== Chlorocebus sabaeus LLPH – LLP homolog, long-term synaptic facilitation factor ==

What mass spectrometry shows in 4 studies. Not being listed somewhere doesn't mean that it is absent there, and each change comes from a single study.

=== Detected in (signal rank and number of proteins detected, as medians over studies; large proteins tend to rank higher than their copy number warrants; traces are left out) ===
  Vero E6 cells [#2900 of 6100 (1 study)]
  Vero E6 cells (Chlorocebus sabaeus with Severe acute respiratory syndrome coronavirus 2) [#2800 of 4400 (3 studies, 1000 to 3100)]
  COS-7 cells [#5200 of 7900 (1 study)]